Mus musculus Zfp101, Zinc finger protein 101

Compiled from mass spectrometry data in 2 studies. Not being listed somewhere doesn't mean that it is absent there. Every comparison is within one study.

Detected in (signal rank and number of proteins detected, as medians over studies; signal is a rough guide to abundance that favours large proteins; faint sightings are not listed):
  somites; no. 4800 of 7800 (1 study)
  anterior presomitic mesoderm; no. 4900 of 7800 (1 study)
  posterior presomitic mesoderm; no. 4900 of 7800 (1 study)

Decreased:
  splenic CD23+ B cells from mice, purified and stimulated in vitro; TLR9 ligand added vs none, in wild-type B cells stimulated with anti-IgM and anti-CD40: 1.3-fold (n=4)